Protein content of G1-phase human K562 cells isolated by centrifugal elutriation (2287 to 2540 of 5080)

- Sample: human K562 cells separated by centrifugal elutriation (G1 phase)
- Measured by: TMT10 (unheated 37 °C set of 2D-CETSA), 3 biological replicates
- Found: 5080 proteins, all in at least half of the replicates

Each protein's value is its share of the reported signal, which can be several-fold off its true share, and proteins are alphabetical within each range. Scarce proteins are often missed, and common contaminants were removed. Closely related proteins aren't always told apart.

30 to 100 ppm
AACS (Acetoacetyl-CoA synthetase); AAR2 (Protein AAR2 homolog); ABRAXAS2 (BRISC complex subunit Abraxas 2); ACOT13 (Acyl-coenzyme A thioesterase 13); ACOT9 (Acyl-coenzyme A thioesterase 9, mitochondrial); AGO2 (Protein argonaute-2); AGPS (Alkyldihydroxyacetonephosphate synthase, peroxisomal); AKT2 (RAC-beta serine/threonine-protein kinase); AMMECR1 (Nuclear protein AMMECR1); ANKRD28 (Serine/threonine-protein phosphatase 6 regulatory ankyrin repeat subunit A); ANXA6 (Annexin A6); AP2A2 (AP-2 complex subunit alpha-2); APOE (Apolipoprotein E); APOL2 (Apolipoprotein L2); ARF4 (ADP-ribosylation factor 4); ASAH1 (Acid ceramidase); ATG4B (Cysteine protease ATG4B); ATP1B3 (Sodium/potassium-transporting ATPase subunit beta-3); BABAM1 (BRISC and BRCA1-A complex member 1); BCS1L (Mitochondrial chaperone BCS1); BPHL (Serine hydrolase BPHL); BSDC1 (BSD domain-containing protein 1); C11orf68 (UPF0696 protein C11orf68); CASP8 (Caspase-8); CBL (E3 ubiquitin-protein ligase CBL); CCDC117 (Coiled-coil domain-containing protein 117).
CCDC22 (Coiled-coil domain-containing protein 22); CCNK (Cyclin-K); CDAN1 (Codanin-1); CDCA2 (Cell division cycle-associated protein 2); CHAF1A (Chromatin assembly factor 1 subunit A); CHCHD4 (Mitochondrial intermembrane space import and assembly protein 40); CHD8 (Chromodomain-helicase-DNA-binding protein 8); CHEK2 (Serine/threonine-protein kinase Chk2); CIP2A (Protein CIP2A); CKS1B (Cyclin-dependent kinases regulatory subunit 1); COA6 (Cytochrome c oxidase assembly factor 6 homolog); COG5 (Conserved oligomeric Golgi complex subunit 5); COX17 (Cytochrome c oxidase copper chaperone); CPOX (Oxygen-dependent coproporphyrinogen-III oxidase, mitochondrial); CREBBP (CREB-binding protein); CSTF1 (Cleavage stimulation factor subunit 1); DBT (Lipoamide acyltransferase component of branched-chain alpha-keto acid dehydrogenase complex, mitochondrial); DCTN3 (Dynactin subunit 3); DCUN1D5 (DCN1-like protein 5); DDX18 (ATP-dependent RNA helicase DDX18); DDX56 (Probable ATP-dependent RNA helicase DDX56); DERA (Deoxyribose-phosphate aldolase); DICER1 (Endoribonuclease Dicer); DIS3L (DIS3-like exonuclease 1); DNAJA3 (DnaJ homolog subfamily A member 3, mitochondrial); DPH1 (2-(3-amino-3-carboxypropyl)histidine synthase subunit 1).
DPH6 (Diphthine--ammonia ligase); DPP7 (Dipeptidyl peptidase 2); DYRK1A (Dual specificity tyrosine-phosphorylation-regulated kinase 1A); EBNA1BP2 (Probable rRNA-processing protein EBP2); EIF4A2 (Eukaryotic initiation factor 4A-II); EMD (Emerin); ENOPH1 (Enolase-phosphatase E1); EP400 (E1A-binding protein p400); EPN1 (Epsin-1); ERI1 (3'-5' exoribonuclease 1); EXOC5 (Exocyst complex component 5); FAHD1 (Oxaloacetate tautomerase FAHD1, mitochondrial); FAM114A2 (Protein FAM114A2); FASTKD5 (FAST kinase domain-containing protein 5, mitochondrial); FKBP2 (Peptidyl-prolyl cis-trans isomerase FKBP2); FKBPL (FK506-binding protein-like); FLAD1 (FAD synthase); GBE1 (1,4-alpha-glucan-branching enzyme); GCDH (Glutaryl-CoA dehydrogenase, mitochondrial); GGA1 (ADP-ribosylation factor-binding protein GGA1); GID8 (Glucose-induced degradation protein 8 homolog); GIPC1 (PDZ domain-containing protein GIPC1); GMFB (Glia maturation factor beta); GMNN (Geminin); GNPNAT1 (Glucosamine 6-phosphate N-acetyltransferase); GOPC (Golgi-associated PDZ and coiled-coil motif-containing protein).
GUSB (Beta-glucuronidase); H1-4 (Histone H1.4); HAGH (Hydroxyacylglutathione hydrolase, mitochondrial); HAUS3 (HAUS augmin-like complex subunit 3); HAUS6 (HAUS augmin-like complex subunit 6); HDAC6 (Protein deacetylase HDAC6); HDHD5 (Haloacid dehalogenase-like hydrolase domain-containing 5); HEATR3 (HEAT repeat-containing protein 3); HEBP2 (Heme-binding protein 2); HERC4 (Probable E3 ubiquitin-protein ligase HERC4); HMGA1 (High mobility group protein HMG-I/HMG-Y); HMOX2 (Heme oxygenase 2); HNRNPA0 (Heterogeneous nuclear ribonucleoprotein A0); HTRA2 (Serine protease HTRA2, mitochondrial); INPPL1 (Phosphatidylinositol 3,4,5-trisphosphate 5-phosphatase 2); INTS11 (Integrator complex subunit 11); INTS13 (Integrator complex subunit 13); INTS4 (Integrator complex subunit 4); ISCU (Iron-sulfur cluster assembly enzyme ISCU); JUP (Junction plakoglobin); KATNA1 (Katanin p60 ATPase-containing subunit A1); KIFBP (KIF-binding protein); KMT2B (Histone-lysine N-methyltransferase 2B); KNSTRN (Small kinetochore-associated protein); LAMTOR5 (Ragulator complex protein LAMTOR5); LAS1L (Ribosomal biogenesis protein LAS1L).
LMAN1 (Protein ERGIC-53); LRWD1 (Leucine-rich repeat and WD repeat-containing protein 1); LSM7 (U6 snRNA-associated Sm-like protein LSm7); LSM8 (U6 snRNA-associated Sm-like protein LSm8); LYPLAL1 (Lysophospholipase-like protein 1); MACROH2A1 (Core histone macro-H2A.1); MAEA (E3 ubiquitin-protein transferase MAEA); MAGEC2 (Melanoma-associated antigen C2); MAP7D1 (MAP7 domain-containing protein 1); MAVS (Mitochondrial antiviral-signaling protein); MCM3AP (Germinal-center associated nuclear protein); MED14 (Mediator of RNA polymerase II transcription subunit 14); MED16 (Mediator of RNA polymerase II transcription subunit 16); MED20 (Mediator of RNA polymerase II transcription subunit 20); MEN1 (Menin); METTL1 (tRNA (guanine-N(7)-)-methyltransferase); METTL13 (eEF1A lysine and N-terminal methyltransferase); METTL3 (N(6)-adenosine-methyltransferase catalytic subunit METTL3); MIPEP (Mitochondrial intermediate peptidase); MORF4L2 (Mortality factor 4-like protein 2); MRPL1 (Large ribosomal subunit protein uL1m); MRPL13 (Large ribosomal subunit protein uL13m); MRPL44 (Large ribosomal subunit protein mL44); MRPS10 (Small ribosomal subunit protein uS10m); MRPS34 (Small ribosomal subunit protein mS34); MTRR (Methionine synthase reductase).
NAGLU (Alpha-N-acetylglucosaminidase); NCAPD3 (Condensin-2 complex subunit D3); NDUFA2 (NADH dehydrogenase [ubiquinone] 1 alpha subcomplex subunit 2); NDUFA5 (NADH dehydrogenase [ubiquinone] 1 alpha subcomplex subunit 5); NDUFV3 (NADH dehydrogenase [ubiquinone] flavoprotein 3, mitochondrial); NEDD8 (Ubiquitin-like protein NEDD8); NENF (Neudesin); NES (Nestin); NF1 (Neurofibromin); NFKB1 (Nuclear factor NF-kappa-B p105 subunit); NKRF (NF-kappa-B-repressing factor); NME1 (Nucleoside diphosphate kinase A); NOA1 (Nitric oxide-associated protein 1); NOMO2 (BOS complex subunit NOMO2); NSDHL (Sterol-4-alpha-carboxylate 3-dehydrogenase, decarboxylating); NSRP1 (Nuclear speckle splicing regulatory protein 1); NT5C (5'(3')-deoxyribonucleotidase, cytosolic type); NT5C2 (Cytosolic purine 5'-nucleotidase); NUDT15 (Nucleotide triphosphate diphosphatase NUDT15); NUMB (Protein numb homolog); NUP58 (Nucleoporin p58/p45); NUP85 (Nuclear pore complex protein Nup85); OBSL1 (Obscurin-like protein 1); OPTN (Optineurin); ORC2 (Origin recognition complex subunit 2); ORC5 (Origin recognition complex subunit 5).
OSBPL9 (Oxysterol-binding protein-related protein 9); OTULIN (Ubiquitin thioesterase otulin); PAIP2 (Polyadenylate-binding protein-interacting protein 2); PARVB (Beta-parvin); PCID2 (PCI domain-containing protein 2); PDCD2 (Programmed cell death protein 2); PDE12 (2',5'-phosphodiesterase 12); PDIA5 (Protein disulfide-isomerase A5); PDPR (Pyruvate dehydrogenase phosphatase regulatory subunit, mitochondrial); PELO (Protein pelota homolog); PELP1 (Proline-, glutamic acid- and leucine-rich protein 1); PI4KB (Phosphatidylinositol 4-kinase beta); PIH1D1 (PIH1 domain-containing protein 1); PIK3R2 (Phosphatidylinositol 3-kinase regulatory subunit beta); PLEKHA5 (Pleckstrin homology domain-containing family A member 5); PLPBP (Pyridoxal phosphate homeostasis protein); POGLUT2 (Protein O-glucosyltransferase 2); POLB (DNA polymerase beta); POLE4 (DNA polymerase epsilon subunit 4); POLR2M (DNA-directed RNA polymerase II subunit GRINL1A); POLR3F (DNA-directed RNA polymerase III subunit RPC6); PPM1B (Protein phosphatase 1B); PPP4R3B (Serine/threonine-protein phosphatase 4 regulatory subunit 3B); PPP6R1 (Serine/threonine-protein phosphatase 6 regulatory subunit 1); PQBP1 (Polyglutamine-binding protein 1); PRPF6 (Pre-mRNA-processing factor 6).
PSMG4 (Proteasome assembly chaperone 4); PURB (Transcriptional regulator protein Pur-beta); RAB35 (Ras-related protein Rab-35); RABGAP1 (Rab GTPase-activating protein 1); RBM28 (RNA-binding protein 28); RBMX (RNA-binding motif protein, X chromosome); RCC1L (RCC1-like G exchanging factor-like protein); RCN1 (Reticulocalbin-1); RDH11 (Retinol dehydrogenase 11); RIMOC1 (RAB7A-interacting MON1-CCZ1 complex subunit 1); RMND5A (E3 ubiquitin-protein transferase RMND5A); RPS19BP1 (Active regulator of SIRT1); SAMD1 (Sterile alpha motif domain-containing protein 1); SCLY (Selenocysteine lyase); SCYL2 (SCY1-like protein 2); SDAD1 (Protein SDA1 homolog); SEC24A (Protein transport protein Sec24A); SEC63 (Translocation protein SEC63 homolog); SERF2 (Small EDRK-rich factor 2); SHCBP1 (SHC SH2 domain-binding protein 1); SLAIN2 (SLAIN motif-containing protein 2); SLC7A6OS (Probable RNA polymerase II nuclear localization protein SLC7A6OS); SMAD4 (Mothers against decapentaplegic homolog 4); SMARCAD1 (SWI/SNF-related matrix-associated actin-dependent regulator of chromatin subfamily A containing DEAD/H box 1); SMARCD1 (SWI/SNF-related matrix-associated actin-dependent regulator of chromatin subfamily D member 1); SNAPIN (SNARE-associated protein Snapin).
SNX12 (Sorting nexin-12); SPAG7 (Sperm-associated antigen 7); SPART (Spartin); SRPRB (Signal recognition particle receptor subunit beta); SRRM1 (Serine/arginine repetitive matrix protein 1); SRSF1 (Serine/arginine-rich splicing factor 1); STAU2 (Double-stranded RNA-binding protein Staufen homolog 2); STRIP1 (Striatin-interacting protein 1); SUGP2 (SURP and G-patch domain-containing protein 2); SUOX (Sulfite oxidase, mitochondrial); TACO1 (Translational activator of cytochrome c oxidase 1); TBC1D24 (TBC1 domain family member 24); TERF2 (Telomeric repeat-binding factor 2); TEX30 (Testis-expressed protein 30); THEM4 (Acyl-coenzyme A thioesterase THEM4); THG1L (Probable tRNA(His) guanylyltransferase); THNSL1 (Threonine synthase-like 1); THOC5 (THO complex subunit 5); TRIM11 (E3 ubiquitin-protein ligase TRIM11); TRIM24 (Transcription intermediary factor 1-alpha); TRIM5 (Tripartite motif-containing protein 5); TRIM65 (E3 ubiquitin-protein ligase TRIM65); TRIP10 (Cdc42-interacting protein 4); TRMT112 (Multifunctional methyltransferase subunit TRM112-like protein); TRUB1 (Pseudouridylate synthase TRUB1); TTC19 (Tetratricopeptide repeat protein 19, mitochondrial).
UBA5 (Ubiquitin-like modifier-activating enzyme 5); UBE2E3 (Ubiquitin-conjugating enzyme E2 E3); UBE2T (Ubiquitin-conjugating enzyme E2 T); UBE4A (Ubiquitin conjugation factor E4 A); UBL4A (Ubiquitin-like protein 4A); UBL5 (Ubiquitin-like protein 5); UBTF (Nucleolar transcription factor 1); UPF3B (Regulator of nonsense transcripts 3B); UQCRB (Cytochrome b-c1 complex subunit 7); USP19 (Ubiquitin carboxyl-terminal hydrolase 19); USP34 (Ubiquitin carboxyl-terminal hydrolase 34); VPS16 (Vacuolar protein sorting-associated protein 16 homolog); VPS28 (Vacuolar protein sorting-associated protein 28 homolog); VPS33B (Vacuolar protein sorting-associated protein 33B); VPS4B (Vacuolar protein sorting-associated protein 4B); VPS53 (Vacuolar protein sorting-associated protein 53 homolog); WDR18 (WD repeat-containing protein 18); YY1 (Transcriptional repressor protein YY1); ZMYM3 (Zinc finger MYM-type protein 3); ZNF326 (DBIRD complex subunit ZNF326).